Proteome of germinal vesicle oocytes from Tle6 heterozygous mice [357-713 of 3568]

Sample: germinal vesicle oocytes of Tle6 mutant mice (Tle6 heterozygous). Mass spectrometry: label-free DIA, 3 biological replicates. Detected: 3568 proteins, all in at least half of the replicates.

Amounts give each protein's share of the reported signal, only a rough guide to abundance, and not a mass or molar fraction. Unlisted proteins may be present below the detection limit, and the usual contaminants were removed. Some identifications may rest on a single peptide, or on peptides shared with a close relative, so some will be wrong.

- Cdv3 Protein CDV3	330 ppm
- Rpl26 Large ribosomal subunit protein uL24	330 ppm
- Dnajc7 DnaJ homolog subfamily C member 7	330 ppm
- Ube2g1 Ubiquitin-conjugating enzyme E2 G1	330 ppm
- Akap1 A-kinase anchor protein 1, mitochondrial	330 ppm
- Rab5a Ras-related protein Rab-5A	330 ppm
- Srm Spermidine synthase	330 ppm
- Dnajb11 DnaJ homolog subfamily B member 11	330 ppm
- Esrp1 Epithelial splicing regulatory protein 1	320 ppm
- Anp32b Acidic leucine-rich nuclear phosphoprotein 32 family member B	320 ppm
- Elavl2 ELAV-like protein 2	320 ppm
- Atp5me ATP synthase F(0) complex subunit e, mitochondrial	320 ppm
- Khdc1c KH homology domain-containing protein 1C	320 ppm
- Ptbp2 Polypyrimidine tract-binding protein 2	320 ppm
- Tpt1 Translationally-controlled tumor protein	320 ppm
- Hadhb Trifunctional enzyme subunit beta, mitochondrial	320 ppm
- Psmb5 Proteasome subunit beta type-5	320 ppm
- Rack1 Small ribosomal subunit protein RACK1	310 ppm
- Edc4 Enhancer of mRNA-decapping protein 4	310 ppm
- Eif3j2 Eukaryotic translation initiation factor 3 subunit J-B	300 ppm
- Actn4 Alpha-actinin-4	300 ppm
- Prdx3 Thioredoxin-dependent peroxide reductase, mitochondrial	300 ppm
- Prkcsh Glucosidase 2 subunit beta	300 ppm
- Eif4e1b Eukaryotic translation initiation factor 4E type 1B	300 ppm
- Tomm34 Mitochondrial import receptor subunit TOM34	300 ppm
- Rplp0 Large ribosomal subunit protein uL10	300 ppm
- Pttg1 Securin	300 ppm
- Pabpc1 Polyadenylate-binding protein 1	300 ppm
- Glrx3 Glutaredoxin-3	290 ppm
- Rps14 Small ribosomal subunit protein uS11	290 ppm
- Gbe1 1,4-alpha-glucan-branching enzyme	290 ppm
- Slc3a2 Amino acid transporter heavy chain SLC3A2	290 ppm
- Eif4e3 Eukaryotic translation initiation factor 4E type 3	290 ppm
- Mycbp c-Myc-binding protein	290 ppm
- Pls1 Plastin-1	290 ppm
- Mat2b Methionine adenosyltransferase 2 subunit beta	290 ppm
- Slc25a4 ADP/ATP translocase 1	290 ppm
- Rplp1 Large ribosomal subunit protein P1	290 ppm
- Psma1 Proteasome subunit alpha type-1	290 ppm
- Ap2b1 AP-2 complex subunit beta	290 ppm
- Nlrp4e NACHT, LRR and PYD domains-containing protein 4E	280 ppm
- Tbcb Tubulin-folding cofactor B	280 ppm
- Pfdn2 Prefoldin subunit 2	280 ppm
- Ppp2r1a Serine/threonine-protein phosphatase 2A 65 kDa regulatory subunit A alpha isoform	280 ppm
- Lsm3 U6 snRNA-associated Sm-like protein LSm3	280 ppm
- Atp1a2 Sodium/potassium-transporting ATPase subunit alpha-2	280 ppm
- Dstn Destrin	280 ppm
- Txndc5 Thioredoxin domain-containing protein 5	280 ppm
- Fmnl3 Formin-like protein 3	280 ppm
- Afg3l2 Mitochondrial inner membrane m-AAA protease component AFG3L2	280 ppm
- Rpl19 Large ribosomal subunit protein eL19	280 ppm
- Arpc4 Actin-related protein 2/3 complex subunit 4	280 ppm
- Mea1 Male-enhanced antigen 1	280 ppm
- Tfam Transcription factor A, mitochondrial	280 ppm
- Pfn2 Profilin-2	270 ppm
- Qdpr Dihydropteridine reductase	270 ppm
- Cltb Clathrin light chain B	270 ppm
- Rpl11 Large ribosomal subunit protein uL5	270 ppm
- Tufm Elongation factor Tu, mitochondrial	270 ppm
- Dcaf8 DDB1- and CUL4-associated factor 8	270 ppm
- Lrrc47 Leucine-rich repeat-containing protein 47	270 ppm
- Psmc2 26S proteasome regulatory subunit 7	270 ppm
- Ube2s Ubiquitin-conjugating enzyme E2 S	270 ppm
- Rab3gap2 Rab3 GTPase-activating protein non-catalytic subunit	270 ppm
- Cdc42 Cell division control protein 42 homolog	270 ppm
- Vac14 Protein VAC14 homolog	270 ppm
- Pafah1b1 Platelet-activating factor acetylhydrolase IB subunit beta	270 ppm
- Abcb11 Bile salt export pump	260 ppm
- Usp15 Ubiquitin carboxyl-terminal hydrolase 15	260 ppm
- Erp29 Endoplasmic reticulum resident protein 29	260 ppm
- Btf3l4 Transcription factor BTF3 homolog 4	260 ppm
- Rars1 Arginine--tRNA ligase, cytoplasmic	260 ppm
- Cops8 COP9 signalosome complex subunit 8	260 ppm
- Vma22 Vacuolar ATPase assembly protein VMA22	260 ppm
- Stt3b Dolichyl-diphosphooligosaccharide--protein glycosyltransferase subunit STT3B	260 ppm
- Ppa1 Inorganic pyrophosphatase	260 ppm
- Akap12 A-kinase anchor protein 12	260 ppm
- Aldh6a1 Methylmalonate-semialdehyde/malonate-semialdehyde dehydrogenase [acylating], mitochondrial	260 ppm
- Psmb6 Proteasome subunit beta type-6	260 ppm
- Igbp1 Immunoglobulin-binding protein 1	260 ppm
- Naxe NAD(P)H-hydrate epimerase	260 ppm
- Tpi1 Triosephosphate isomerase	260 ppm
- Pcca Propionyl-CoA carboxylase alpha chain, mitochondrial	260 ppm
- Rps10 Small ribosomal subunit protein eS10	250 ppm
- Gpx1 Glutathione peroxidase 1	250 ppm
- Etfa Electron transfer flavoprotein subunit alpha, mitochondrial	250 ppm
- Uba6 Ubiquitin-like modifier-activating enzyme 6	250 ppm
- Upf1 Regulator of nonsense transcripts 1	250 ppm
- Hibadh 3-hydroxyisobutyrate dehydrogenase, mitochondrial	250 ppm
- Etfb Electron transfer flavoprotein subunit beta	250 ppm
- Adh5 Alcohol dehydrogenase class-3	250 ppm
- Adprh ADP-ribosylhydrolase ARH1	250 ppm
- Rhot1 Mitochondrial Rho GTPase 1	250 ppm
- Eif4b Eukaryotic translation initiation factor 4B	240 ppm
- Tm9sf2 Transmembrane 9 superfamily member 2	240 ppm
- Fbp1 Fructose-1,6-bisphosphatase 1	240 ppm
- Rpl13a Large ribosomal subunit protein uL13	240 ppm
- Nucb1 Nucleobindin-1	240 ppm
- Atp5pb ATP synthase peripheral stalk subunit b, mitochondrial	240 ppm
- Vamp7 Vesicle-associated membrane protein 7	240 ppm
- Rab3gap1 Rab3 GTPase-activating protein catalytic subunit	240 ppm
- Naca Nascent polypeptide-associated complex subunit alpha, muscle-specific form	240 ppm
- Hars1 Histidine--tRNA ligase, cytoplasmic	240 ppm
- Cse1l Exportin-2	240 ppm
- Ldha L-lactate dehydrogenase A chain	240 ppm
- Ruvbl2 RuvB-like 2	240 ppm
- Dnaja4 DnaJ homolog subfamily A member 4	240 ppm
- Rps2 Small ribosomal subunit protein uS5	240 ppm
- Myo5b Unconventional myosin-Vb	240 ppm
- Vamp3 Vesicle-associated membrane protein 3	240 ppm
- Sec22b Vesicle-trafficking protein SEC22b	240 ppm
- Tmed9 Transmembrane emp24 domain-containing protein 9	240 ppm
- Mthfd1 C-1-tetrahydrofolate synthase, cytoplasmic	240 ppm
- Atp5f1c ATP synthase F(1) complex subunit gamma, mitochondrial	240 ppm
- Nln Neurolysin, mitochondrial	240 ppm
- Rab1b Ras-related protein Rab-1B	240 ppm
- Mecr Enoyl-[acyl-carrier-protein] reductase, mitochondrial	240 ppm
- Polr2d DNA-directed RNA polymerase II subunit RPB4	240 ppm
- Aldh4a1 Delta-1-pyrroline-5-carboxylate dehydrogenase, mitochondrial	240 ppm
- Esd S-formylglutathione hydrolase	230 ppm
- Cpt2 Carnitine O-palmitoyltransferase 2, mitochondrial	230 ppm
- Elmod2 ELMO domain-containing protein 2	230 ppm
- Rpl36 Large ribosomal subunit protein eL36	230 ppm
- Lancl1 Glutathione S-transferase LANCL1	230 ppm
- Ywhah 14-3-3 protein eta	230 ppm
- Eprs1 Bifunctional glutamate/proline--tRNA ligase	230 ppm
- Usp9x Ubiquitin carboxyl-terminal hydrolase 9X	230 ppm
- Ube2i SUMO-conjugating enzyme UBC9	230 ppm
- Rpl23 Large ribosomal subunit protein uL14	230 ppm
- Ccdc6 Coiled-coil domain-containing protein 6	230 ppm
- Idh1 Isocitrate dehydrogenase [NADP] cytoplasmic	230 ppm
- Psmb1 Proteasome subunit beta type-1	230 ppm
- Psmc3 26S proteasome regulatory subunit 6A	230 ppm
- Eef2k Eukaryotic elongation factor 2 kinase	230 ppm
- Copb1 Coatomer subunit beta	230 ppm
- Rpl35 Large ribosomal subunit protein uL29	230 ppm
- Syncrip Heterogeneous nuclear ribonucleoprotein Q	230 ppm
- Tpd52l2 Tumor protein D54	230 ppm
- Dnajb6 DnaJ homolog subfamily B member 6	230 ppm
- Cycs Cytochrome c, somatic	230 ppm
- Cmas N-acylneuraminate cytidylyltransferase	230 ppm
- Rap1a Ras-related protein Rap-1A	230 ppm
- Rpl15 Large ribosomal subunit protein eL15	230 ppm
- Eif4g2 Eukaryotic translation initiation factor 4 gamma 2	230 ppm
- C1qbp Complement component 1 Q subcomponent-binding protein, mitochondrial	220 ppm
- Rps13 Small ribosomal subunit protein uS15	220 ppm
- Snx12 Sorting nexin-12	220 ppm
- Atp6v0d1 V-type proton ATPase subunit d 1	220 ppm
- Eif2s2 Eukaryotic translation initiation factor 2 subunit 2	220 ppm
- Cyb5a Cytochrome b5	220 ppm
- Ppp1r7 Protein phosphatase 1 regulatory subunit 7	220 ppm
- Pacsin2 Protein kinase C and casein kinase substrate in neurons protein 2	220 ppm
- Apoo MICOS complex subunit Mic26	220 ppm
- Txnl1 Thioredoxin-like protein 1	220 ppm
- Pycr3 Pyrroline-5-carboxylate reductase 3	220 ppm
- Atp5po ATP synthase peripheral stalk subunit OSCP, mitochondrial	220 ppm
- Rhoa Transforming protein RhoA	220 ppm
- Hnrnpa1 Heterogeneous nuclear ribonucleoprotein A1	220 ppm
- Hspa4l Heat shock 70 kDa protein 4L	220 ppm
- Kbtbd8 Kelch repeat and BTB domain-containing protein 8	220 ppm
- Stoml2 Stomatin-like protein 2, mitochondrial	220 ppm
- Rpl35a Large ribosomal subunit protein eL33	220 ppm
- Focad Focadhesin	220 ppm
- Sumo3 Small ubiquitin-related modifier 3	220 ppm
- Cbr1 Carbonyl reductase [NADPH] 1	220 ppm
- Atp6v1g1 V-type proton ATPase subunit G 1	220 ppm
- Ppp2ca Serine/threonine-protein phosphatase 2A catalytic subunit alpha isoform	220 ppm
- Apoa1 Apolipoprotein A-I	220 ppm
- Cisd1 CDGSH iron-sulfur domain-containing protein 1	220 ppm
- Slc7a5 Large neutral amino acids transporter small subunit 1	220 ppm
- Dad1 Dolichyl-diphosphooligosaccharide--protein glycosyltransferase subunit DAD1	220 ppm
- Rab5c Ras-related protein Rab-5C	220 ppm
- Rps12 Small ribosomal subunit protein eS12	210 ppm
- Rdh11 Retinol dehydrogenase 11	210 ppm
- Gspt1 Eukaryotic peptide chain release factor GTP-binding subunit ERF3A	210 ppm
- Psma5 Proteasome subunit alpha type-5	210 ppm
- Napa Alpha-soluble NSF attachment protein	210 ppm
- Pdzk1 Na(+)/H(+) exchange regulatory cofactor NHE-RF3	210 ppm
- Paip1 Polyadenylate-binding protein-interacting protein 1	210 ppm
- Sod2 Superoxide dismutase [Mn], mitochondrial	210 ppm
- Atp6v1a V-type proton ATPase catalytic subunit A	210 ppm
- Rpl7a Large ribosomal subunit protein eL8	210 ppm
- Snx3 Sorting nexin-3	210 ppm
- Pc Pyruvate carboxylase, mitochondrial	210 ppm
- Nans N-acetylneuraminate-9-phosphate synthase	210 ppm
- Ccdc50 Coiled-coil domain-containing protein 50	210 ppm
- Actr3 Actin-related protein 3	210 ppm
- Parl Presenilin-associated rhomboid-like protein, mitochondrial	210 ppm
- Hnrnpa3 Heterogeneous nuclear ribonucleoprotein A3	210 ppm
- Actr1a Alpha-centractin	210 ppm
- Aco2 Aconitate hydratase, mitochondrial	210 ppm
- Acot7 Cytosolic acyl coenzyme A thioester hydrolase	210 ppm
- Gnpda2 Glucosamine-6-phosphate deaminase 2	210 ppm
- H3-5/H3c1/H3c2/… Histone H3.3C	210 ppm
- Sdha Succinate dehydrogenase [ubiquinone] flavoprotein subunit, mitochondrial	210 ppm
- Pank2 Pantothenate kinase 2, mitochondrial	210 ppm
- Ap1m2 AP-1 complex subunit mu-2	210 ppm
- Cyb5b Cytochrome b5 type B	210 ppm
- RTRAF RNA transcription, translation and transport factor protein	210 ppm
- Rpl28 Large ribosomal subunit protein eL28	210 ppm
- Ctps1 CTP synthase 1	200 ppm
- Pgam5 Serine/threonine-protein phosphatase PGAM5, mitochondrial	200 ppm
- Upp1 Uridine phosphorylase 1	200 ppm
- Pdhb Pyruvate dehydrogenase E1 component subunit beta, mitochondrial	200 ppm
- Pik3r4 Phosphoinositide 3-kinase regulatory subunit 4	200 ppm
- Anxa5 Annexin A5	200 ppm
- Bsg Basigin	200 ppm
- Chmp5 Charged multivesicular body protein 5	200 ppm
- Lsm6 U6 snRNA-associated Sm-like protein LSm6	200 ppm
- Samm50 Sorting and assembly machinery component 50 homolog	200 ppm
- Ddi2 Protein DDI1 homolog 2	200 ppm
- Rps26 Small ribosomal subunit protein eS26	200 ppm
- Rtcb RNA-splicing ligase RtcB homolog	200 ppm
- Dlgap4 Disks large-associated protein 4	200 ppm
- Gk Glycerol kinase	200 ppm
- Slc44a2 Choline transporter-like protein 2	200 ppm
- Serbp1 SERPINE1 mRNA-binding protein 1	200 ppm
- Nlrp4b NACHT, LRR and PYD domains-containing protein 4B	200 ppm
- Rpl38 Large ribosomal subunit protein eL38	200 ppm
- Ptges3 Prostaglandin E synthase 3	200 ppm
- Rab4b Ras-related protein Rab-4B	200 ppm
- Eif4g1 Eukaryotic translation initiation factor 4 gamma 1	200 ppm
- Rps11 Small ribosomal subunit protein uS17	200 ppm
- Tbca Tubulin-specific chaperone A	190 ppm
- Vdac3 Non-selective voltage-gated ion channel VDAC3	190 ppm
- Arf5 ADP-ribosylation factor 5	190 ppm
- Chdh Choline dehydrogenase, mitochondrial	190 ppm
- Cdc37 Hsp90 co-chaperone Cdc37	190 ppm
- Flna Filamin-A	190 ppm
- Nt5c2 Cytosolic purine 5'-nucleotidase	190 ppm
- Gja1 Gap junction alpha-1 protein	190 ppm
- Aip AH receptor-interacting protein	190 ppm
- Hnrnpk Heterogeneous nuclear ribonucleoprotein K	190 ppm
- Cox5a Cytochrome c oxidase subunit 5A, mitochondrial	190 ppm
- Tubb3 Tubulin beta-3 chain	190 ppm
- Ndufs1 NADH-ubiquinone oxidoreductase 75 kDa subunit, mitochondrial	190 ppm
- Hadha Trifunctional enzyme subunit alpha, mitochondrial	190 ppm
- Ppid Peptidyl-prolyl cis-trans isomerase D	190 ppm
- Dcakd Dephospho-CoA kinase domain-containing protein	190 ppm
- Sacm1l Phosphatidylinositol-3-phosphatase SAC1	190 ppm
- Clpb Mitochondrial disaggregase	190 ppm
- Polr2g DNA-directed RNA polymerase II subunit RPB7	190 ppm
- Lpin2 Phosphatidate phosphatase LPIN2	190 ppm
- Eloc Elongin-C	190 ppm
- Akr7a2 Aflatoxin B1 aldehyde reductase member 2	190 ppm
- Iars1 Isoleucine--tRNA ligase, cytoplasmic	190 ppm
- Rps15a Small ribosomal subunit protein uS8	190 ppm
- Strn Striatin	190 ppm
- Rab21 Ras-related protein Rab-21	190 ppm
- Copg1 Coatomer subunit gamma-1	190 ppm
- Atp5pd ATP synthase peripheral stalk subunit d, mitochondrial	180 ppm
- Pgp Glycerol-3-phosphate phosphatase	180 ppm
- Cops6 COP9 signalosome complex subunit 6	180 ppm
- Kif21a Kinesin-like protein KIF21A	180 ppm
- Hdlbp Vigilin	180 ppm
- Ipo9 Importin-9	180 ppm
- Mlec Malectin	180 ppm
- Ubr4 E3 ubiquitin-protein ligase UBR4	180 ppm
- Psmd2 26S proteasome non-ATPase regulatory subunit 2	180 ppm
- Pdxdc1 Pyridoxal-dependent decarboxylase domain-containing protein 1	180 ppm
- Gnai2 Guanine nucleotide-binding protein G(i) subunit alpha-2	180 ppm
- Fabp5 Fatty acid-binding protein 5	180 ppm
- Lyz1 Lysozyme C-1	180 ppm
- Ruvbl1 RuvB-like 1	180 ppm
- Hnrnpd Heterogeneous nuclear ribonucleoprotein D0	180 ppm
- Cops2 COP9 signalosome complex subunit 2	180 ppm
- Reep5 Receptor expression-enhancing protein 5	180 ppm
- Aco1 Cytoplasmic aconitate hydratase	180 ppm
- Eif2s3x Eukaryotic translation initiation factor 2 subunit 3, X-linked	180 ppm
- Scfd1 Sec1 family domain-containing protein 1	170 ppm
- Adsl Adenylosuccinate lyase	170 ppm
- Nipsnap1 Protein NipSnap homolog 1	170 ppm
- Ski Ski oncogene	170 ppm
- Pitrm1 Presequence protease, mitochondrial	170 ppm
- Gmps GMP synthase [glutamine-hydrolyzing]	170 ppm
- Adam10 Disintegrin and metalloproteinase domain-containing protein 10	170 ppm
- Vps4a Vacuolar protein sorting-associated protein 4A	170 ppm
- Atp5mg ATP synthase F(0) complex subunit g, mitochondrial	170 ppm
- Pcna Proliferating cell nuclear antigen	170 ppm
- Cd9 CD9 antigen	170 ppm
- Rpl3 Large ribosomal subunit protein uL3	170 ppm
- Psma7 Proteasome subunit alpha type-7	170 ppm
- Actr2 Actin-related protein 2	170 ppm
- Capza2 F-actin-capping protein subunit alpha-2	170 ppm
- Sae1 SUMO-activating enzyme subunit 1	170 ppm
- Amhr2 Anti-Muellerian hormone type-2 receptor	170 ppm
- Eif2s1 Eukaryotic translation initiation factor 2 subunit 1	170 ppm
- Rab10 Ras-related protein Rab-10	170 ppm
- Gfpt1 Glutamine--fructose-6-phosphate aminotransferase [isomerizing] 1	170 ppm
- Opa1 Dynamin-like GTPase OPA1, mitochondrial	170 ppm
- Phpt1 14 kDa phosphohistidine phosphatase	170 ppm
- Abcf3 ATP-binding cassette sub-family F member 3	170 ppm
- Cpne3 Copine-3	170 ppm
- Abhd12 Lysophosphatidylserine lipase ABHD12	170 ppm
- Rpl24 Large ribosomal subunit protein eL24	170 ppm
- Rps23 Small ribosomal subunit protein uS12	170 ppm
- Vbp1 Prefoldin subunit 3	170 ppm
- Vta1 Vacuolar protein sorting-associated protein VTA1 homolog	170 ppm
- Lman1 Protein ERGIC-53	160 ppm
- Ncstn Nicastrin	160 ppm
- Ttll12 Tubulin--tyrosine ligase-like protein 12	160 ppm
- Pik3r1 Phosphatidylinositol 3-kinase regulatory subunit alpha	160 ppm
- Cox6b1 Cytochrome c oxidase subunit 6B1	160 ppm
- Copg2 Coatomer subunit gamma-2	160 ppm
- Uso1 General vesicular transport factor p115	160 ppm
- Acaa1b 3-ketoacyl-CoA thiolase B, peroxisomal	160 ppm
- Fxr2 RNA-binding protein FXR2	160 ppm
- Psmb8 Proteasome subunit beta type-8	160 ppm
- Dnaja3 DnaJ homolog subfamily A member 3, mitochondrial	160 ppm
- Lyplal1 Lysophospholipase-like protein 1	160 ppm
- Uba2 SUMO-activating enzyme subunit 2	160 ppm
- Gpaa1 GPI-anchor transamidase component GPAA1	160 ppm
- Romo1 Reactive oxygen species modulator 1	160 ppm
- Atp5mk ATP synthase F(0) complex subunit k, mitochondrial	160 ppm
- Rmdn3 Regulator of microtubule dynamics protein 3	160 ppm
- Ivd Isovaleryl-CoA dehydrogenase, mitochondrial	160 ppm
- Sec23a Protein transport protein Sec23A	160 ppm
- Rps20 Small ribosomal subunit protein uS10	160 ppm
- Plin3 Perilipin-3	160 ppm
- Me1 NADP-dependent malic enzyme	160 ppm
- Uqcrq Cytochrome b-c1 complex subunit 8	160 ppm
- Psma6 Proteasome subunit alpha type-6	160 ppm
- Gclm Glutamate--cysteine ligase regulatory subunit	160 ppm
- Nomo1 BOS complex subunit NOMO1	160 ppm
- Pdlim2 PDZ and LIM domain protein 2	160 ppm
- Slc25a15 Mitochondrial ornithine transporter 1	160 ppm
- Pex14 Peroxisomal membrane protein PEX14	160 ppm
- Rpl10 Large ribosomal subunit protein uL16	160 ppm
- Capzb F-actin-capping protein subunit beta	160 ppm
- Afdn Afadin	150 ppm
- Sypl1 Synaptophysin-like protein 1	150 ppm
- Cdk5 Cyclin-dependent kinase 5	150 ppm
- Pmpcb Mitochondrial-processing peptidase subunit beta	150 ppm
- Ehd4 EH domain-containing protein 4	150 ppm
- Atl1 Atlastin-1	150 ppm
- Kif2a Kinesin-like protein KIF2A	150 ppm
- Cap1 Adenylyl cyclase-associated protein 1	150 ppm
- Capza1 F-actin-capping protein subunit alpha-1	150 ppm
- Glmn Glomulin	150 ppm
- Tm9sf4 Transmembrane 9 superfamily member 4	150 ppm
- Tpm3 Tropomyosin alpha-3 chain	150 ppm
- Dlgap5 Disks large-associated protein 5	150 ppm
- Fis1 Mitochondrial fission 1 protein	150 ppm
- Psma4 Proteasome subunit alpha type-4	150 ppm
- Txndc12 Thioredoxin domain-containing protein 12	150 ppm
- Rrm2b Ribonucleoside-diphosphate reductase subunit M2 B	150 ppm
- Dync1i2 Cytoplasmic dynein 1 intermediate chain 2	150 ppm
- Gstt2 Glutathione S-transferase theta-2	150 ppm
- Ifit1 Antiviral innate immune response effector IFIT1	150 ppm
- Arpc5l Actin-related protein 2/3 complex subunit 5-like protein	150 ppm
- Adrm1 Proteasomal ubiquitin receptor ADRM1	150 ppm
- Etf1 Eukaryotic peptide chain release factor subunit 1	150 ppm
- Acsl1 Long-chain-fatty-acid--CoA ligase 1	150 ppm
- Rraga Ras-related GTP-binding protein A	150 ppm
- Eif6 Eukaryotic translation initiation factor 6	150 ppm
- Atp6v1e1 V-type proton ATPase subunit E 1	150 ppm
- Tbcd Tubulin-specific chaperone D	150 ppm